# Proteins captured by the alkyne oxadiazolone probe iBynePOX in Staphylococcus aureus NCTC 8325

Oxadiazolones are covalent inhibitors that acylate catalytic serine or cysteine residues. iBPOX is the family member that mainly inhibits bacteria growing inside host cells. Bacteria were incubated overnight with an alkyne version of iBPOX or with DMSO. Lysates were clicked to desthiobiotin azide, and bound proteins were enriched on streptavidin and compared with the no-probe pull-down.

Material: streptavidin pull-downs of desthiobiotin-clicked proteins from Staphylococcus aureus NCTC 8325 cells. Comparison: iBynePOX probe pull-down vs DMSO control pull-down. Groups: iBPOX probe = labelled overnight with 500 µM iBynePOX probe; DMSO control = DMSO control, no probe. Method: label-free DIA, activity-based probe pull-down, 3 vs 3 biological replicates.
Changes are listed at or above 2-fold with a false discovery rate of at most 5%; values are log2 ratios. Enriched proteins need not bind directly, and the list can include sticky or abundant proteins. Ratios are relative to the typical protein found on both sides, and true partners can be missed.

Of 1216 proteins compared, 20 were enriched.

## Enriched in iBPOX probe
Gene	Name	Log2 ratio	Consistent replicates
lip2	Lipase 2	+2.9	3/3
SAOUHSC_00301	BD-FAE-like domain-containing protein	+2.5	3/3
aldA	Putative aldehyde dehydrogenase AldA	+2.2	3/3
scdA	Iron-sulfur cluster repair protein ScdA	+1.7	3/3
SAOUHSC_00195	Probable acetyl-CoA acyltransferase	+1.7	3/3
SAOUHSC_00604	FMN-dependent NADPH-azoreductase	+1.6	3/3
fabH	Beta-ketoacyl-[acyl-carrier-protein] synthase III	+1.5	3/3
SAOUHSC_00921	3-oxoacyl-[acyl-carrier-protein] synthase 2	+1.5	3/3
SAOUHSC_02363	Putative aldehyde dehydrogenase	+1.4	3/3
SAOUHSC_01282	Glutathione peroxidase	+1.4	3/3
SAOUHSC_01854	Maebl	+1.3	3/3
SAOUHSC_02355	UPF0340 protein SAOUHSC_02355	+1.3	3/3
SAOUHSC_02962	S-formylglutathione hydrolase	+1.3	3/3
SAOUHSC_02759	DUF1307 domain-containing protein	+1.2	3/3
SAOUHSC_02844	Alpha/beta hydrolase fold-3 domain-containing protein	+1.1	3/3
SAOUHSC_02134	Nitric oxide synthase oxygenase	+1.1	3/3
SAOUHSC_00417	Serine aminopeptidase S33 domain-containing protein	+1.1	3/3
SAOUHSC_02382	DUF393 domain-containing protein	+1.0	3/3
SAOUHSC_00749	Fe/B12 periplasmic-binding domain-containing protein	+1.0	3/3

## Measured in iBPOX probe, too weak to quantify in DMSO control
Gene	Protein name	Replicates detected
divIB	Cell division protein DivIB	3/3

Lipase 2 is the most strongly enriched protein. Other enriched proteins include enzymes with reactive active-site residues: the fatty acid synthesis enzymes FabH and FabF, aldehyde dehydrogenases, S-formylglutathione hydrolase and glutathione peroxidase. Capture by the probe shows binding, not necessarily loss of enzyme activity.